# Rhizobium favelukesii LPU83_1080 (Putative hydrolase phosphatase protein) [W6RQS2]

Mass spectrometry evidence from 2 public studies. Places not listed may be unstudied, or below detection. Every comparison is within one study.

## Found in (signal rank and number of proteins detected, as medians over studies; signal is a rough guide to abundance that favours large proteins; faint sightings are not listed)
- cultured cells; #810 of 3300 (1 study)

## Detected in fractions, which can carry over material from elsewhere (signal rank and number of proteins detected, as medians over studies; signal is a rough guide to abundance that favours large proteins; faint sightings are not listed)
- cultured cells, membranes; #250 of 2800 (1 study)
- cultured cells, cytosol; #420 of 1800 (1 study)